# Ephb4 (Ephrin type-B receptor 4) in Mus musculus

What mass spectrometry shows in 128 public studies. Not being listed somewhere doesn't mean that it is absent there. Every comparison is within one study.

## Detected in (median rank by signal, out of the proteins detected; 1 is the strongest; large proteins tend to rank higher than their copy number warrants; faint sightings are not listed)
* blood myeloid cells  no. 220 of 6000 (1 study)
* blood plasma  no. 560 of 2400 (1 study)
* head  no. 1000 of 5800 (1 study)
* embryo  no. 1300 of 5700 (1 study)
* oocytes and preimplantation embryos  no. 1000 of 2600 (1 study)
* subcutaneous adipose tissue  no. 1800 of 8700 (1 study)
* liver endothelial cells  no. 1300 of 4100 (1 study)
* posterior presomitic mesoderm  no. 1800 of 7400 (1 study)
* visceral adipose tissue  no. 2000 of 8700 (1 study)
* anterior presomitic mesoderm  no. 2100 of 7500 (1 study)
* soleus muscle  no. 1700 of 4600 (2 studies, 830 to 2600)
* embryo head  no. 2300 of 7400 (1 study)
* bEnd.3 cells  no. 2000 of 5300 (2 studies, 1900 to 2100)
* cerebrospinal fluid  no. 1200 of 1900 (2 studies)
* somites  no. 2500 of 7500 (1 study)
* urine  no. 1300 of 2000 (1 study)
* pulmonary artery smooth muscle cells  no. 1400 of 2200 (1 study)
* kidney glomerulus  no. 3000 of 8800 (1 study)
* jejunum  no. 2900 of 7600 (2 studies, 2300 to 3500)
* fibroblasts  no. 3000 of 7900 (1 study)
* hepatoma cells  no. 3100 of 8600 (1 study)
* liver sinusoidal endothelial cells  no. 2700 of 6500 (1 study)
* glomerular endothelial cells  no. 2200 of 4000 (1 study)
* colon epithelium (Mus musculus with Citrobacter rodentium)  no. 2900 of 6300 (1 study)
* pancreatic cancer cells  no. 3100 of 7100 (1 study)
* colon  no. 3500 of 8200 (4 studies, 2800 to 5400)
* lung  no. 3200 of 6600 (9 studies, middle half 2800 to 4200)
* full-grown oocytes  no. 2600 of 4200 (1 study)
* pancreatic epithelial cells  no. 2900 of 5400 (1 study)
* glomeruli  no. 4000 of 9700 (1 study)
* LM3 cells  no. 3100 of 5800 (1 study)
* Hepa 1-6 cells  no. 3200 of 6100 (2 studies, 2800 to 3700)
* glomerulus  no. 3300 of 6300 (3 studies, 1600 to 3400)
* podocytes  no. 3600 of 7400 (1 study)
* GT1-7 cells  no. 2600 of 3700 (1 study)
* heart left ventricle  no. 3000 of 5000 (1 study)
* hepatocytes  no. 3700 of 7700 (2 studies, 3600 to 3900)
* E0771 cells  no. 3400 of 6000 (1 study)
* small cell lung cancer cells  no. 3400 of 5700 (1 study)
* mini-oocytes  no. 3400 of 6000 (1 study)
* distal colon  no. 3500 of 6000 (1 study)
* sciatic nerve  no. 3700 of 6800 (2 studies, 2500 to 4900)
* colon epithelial cells  no. 3800 of 7300 (2 studies, 3600 to 4100)
* embryonic stem cells  no. 3800 of 6800 (9 studies, middle half 2600 to 4400)
* lung fibroblasts  no. 3900 of 7100 (1 study)
* embryonic fibroblasts  no. 3900 of 6900 (10 studies, middle half 3200 to 4400)
* intestinal epithelial cells  no. 4000 of 7300 (1 study)
* proximal colon  no. 3600 of 5900 (1 study)
* NIH-3T3 cells  no. 3600 of 5700 (1 study)
* ileum  no. 3800 of 6100 (1 study)
* ovary  no. 4100 of 6900 (2 studies, 3500 to 4600)
* lung adenocarcinoma cells  no. 3700 of 5500 (1 study)
* dorsal root ganglion  no. 4700 of 8800 (2 studies, 4200 to 5100)
* kidney  no. 4500 of 8100 (4 studies, 3800 to 6600)
* mIMCD3 cells  no. 3800 of 5400 (1 study)
* brain endothelial cells  no. 3900 of 5500 (1 study)
* heart  no. 4200 of 6200 (4 studies, 2800 to 4700)
* diaphragm  no. 4300 of 6100 (1 study)
* pluripotent stem cells  no. 4700 of 7000 (1 study)
* liver  no. 4800 of 7300 (10 studies, middle half 4300 to 5500)
* testis  no. 5300 of 8600 (1 study)
* small intestine  no. 4800 of 6900 (1 study)
* C2C12 cells  no. 4900 of 7200 (1 study)
* thoracic aorta  no. 5200 of 7900 (1 study)
* ML-1 cells  no. 4900 of 7000 (1 study)

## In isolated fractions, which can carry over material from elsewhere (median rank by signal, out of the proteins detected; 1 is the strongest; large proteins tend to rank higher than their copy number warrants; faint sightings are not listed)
* dermal microvascular endothelial cells, extracellular vesicles  no. 91 of 3300 (1 study)
* embryonic fibroblasts, cell surface  no. 100 of 570 (1 study)
* pancreatic cancer cells, cell surface  no. 120 of 590 (1 study)
* cultured cancer cell lines, extracellular vesicles  no. 230 of 1400 (1 study)
* E0771 LM2 cells, plasma membrane  no. 410 of 3300 (1 study)
* 8661 pancreatic cancer cells, culture medium  no. 520 of 2600 (1 study)
* small intestinal epithelial cells, membranes  no. 880 of 6400 (1 study)
* brain endothelial cells, extracellular vesicles  no. 1400 of 4900 (1 study)
* brain microvessels, microvascular fragments  no. 2700 of 9100 (1 study)

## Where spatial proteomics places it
* plasma membrane  E14TG2a cells

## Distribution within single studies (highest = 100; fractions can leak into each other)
* glomerular endothelial cells 100, mesangial cells 38
* sciatic nerve 100, dorsal root ganglion 43, paw skin 13
* posterior presomitic mesoderm 100, anterior presomitic mesoderm 71, somites 47
* fractions of 4T1 cells: small extracellular vesicles 100, motile vesicles 34, blebbisomes 15, large extracellular vesicles 15, down to 2800 g pellet 11

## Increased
* trametinib plus nintedanib (7 days) vs untreated, in secreted proteins in concentrated culture supernatant of mouse 9091 pancreatic cancer cells: 1.6x (n=3)
* Compound 27 Elovl1 inhibitor (5 days) vs vehicle, in cytoplasmic fraction of bone marrow cells from INR leukemic mice co-cultured with bone marrow endothelial cells: 2.1x (n=3)
* Compound 27 Elovl1 inhibitor (7 days) vs vehicle, in membrane fraction of bone marrow cells from INR leukemic mice co-cultured with bone marrow endothelial cells: 2.3x (n=3)
* CYLD-deficient vs wild-type, day 4 of reprogramming, in mouse embryonic fibroblasts and early iPSC colonies during reprogramming with Yamanaka factors: 1.8x (n=3)

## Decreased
* day 17 vs day 15, in amniotic fluid of mouse fetuses: 3x (n=3)
* 4 weeks vs 1 week of age, in brain of C57BL/6J mice: 2.5x (n=9)
* interferon gamma vs untreated, in cultured Kras-driven mouse cancer cells (PMXS vector control line): 1.3x (n=3)
* DSS colitis day 80 vs healthy, in decellularized extracellular matrix of colon from mice: 2x (n=5)
* C. rodentium-attached vs non-attached cells, wild-type infection at 6 dpi, in EpCAM+ colonic epithelial cells sorted from distal colon of C57BL/6 mice: 1.8x (n=3)
* C. rodentium-attached vs non-attached cells, CRM12 infection at 6 dpi, in EpCAM+ colonic epithelial cells sorted from distal colon of C57BL/6 mice: 1.4x (n=3)
* 24 h of epiblast-like cell induction vs untreated, in mouse embryonic stem cells (E14TG2a) differentiated towards epiblast-like cells: 1.9x (n=4)
* 48 h of epiblast-like cell induction vs untreated, in mouse embryonic stem cells (E14TG2a) differentiated towards epiblast-like cells: 2x (n=4)
* 2iL to serum/LIF for 1 day vs 2iL, in mouse E14Tg2a embryonic stem cells: quantified only in 2iL ground state (n=3)
* epiblast-like cells (48 h differentiation) vs naive embryonic stem cells, both wild type, in epiblast-like cells differentiated for 48 h from mouse J1 embryonic stem cells vs naive mouse J1 embryonic stem cells cultured in 2i/LIF: 1.7x (n=3)
* medium from Atg7 knockout adipocytes vs medium from wild type adipocytes, both on high-fat diet, in medium conditioned for 24 h by gonadal white adipose tissue adipocytes from high-fat-diet-fed mice: 2.2x (n=4)
* hepatocyte Tsc1 knockout vs wild type, in livers of adult female mice after 24 h fasting: 1.3x (n=4)
* hepatocyte Tsc1 knockout with RagA GTP vs wild type, in livers of adult female mice after 24 h fasting: 1.7x (n=4)
* BB94 vs DMSO, in conditioned medium of cultured pancreatic cancer cells derived from KPCP mouse tumors: 3.9x (n=3)
* zygotene vs leptotene spermatocytes, in sorted male germ cells from mouse testis: 3.5x (n=3)
* early pachytene vs zygotene spermatocytes, in sorted male germ cells from mouse testis: 2.4x (n=3)
* high-fat diet vs control diet, in visceral white adipose tissue of adult male C57BL/6 mice: 1.9x (n=6)

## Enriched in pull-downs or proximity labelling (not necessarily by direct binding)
* FZD4-BioID pull-down vs GFP-BioID pull-down, in streptavidin pull-downs of V5-FZD4-BioID from mouse bEnd.3 brain endothelial cells vs streptavidin pull-downs of GFP-BioID from mouse bEnd.3 brain endothelial cells: 7.5x (n=2)

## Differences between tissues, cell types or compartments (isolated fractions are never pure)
* MoVes vs small EVs, in extracellular vesicles from mouse 4T1 breast cancer cells: 2.5x lower (n=3)
* MoVes vs large EVs, in extracellular vesicles from mouse 4T1 breast cancer cells: 2x higher (n=3)
* dorsal spinal cord vs dorsal root ganglia, in Mus musculus: quantified only in DRG (n=6)
* lung vs liver, ZT10, in Mus musculus nuclear extract: 3.9x higher (n=3)
* mesangial cells vs endothelial cells, in Mus musculus: 2.6x lower (n=5)

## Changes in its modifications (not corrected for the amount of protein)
* Y590 phosphotyrosine (P54761): Fgfr2 lacking exon 18 vs full-length Fgfr2, in mouse NMuMG mammary epithelial cells stably expressing the indicated construct: 2.5x lower (n=3)
* Y596 phosphotyrosine (P54761): Fgfr2 lacking exon 18 vs full-length Fgfr2, in mouse NMuMG mammary epithelial cells stably expressing the indicated construct: 2.6x lower (n=3)
* Y774 phosphotyrosine (P54761): Fgfr2 lacking exon 18 vs full-length Fgfr2, in mouse NMuMG mammary epithelial cells stably expressing the indicated construct: 2.6x lower (n=3)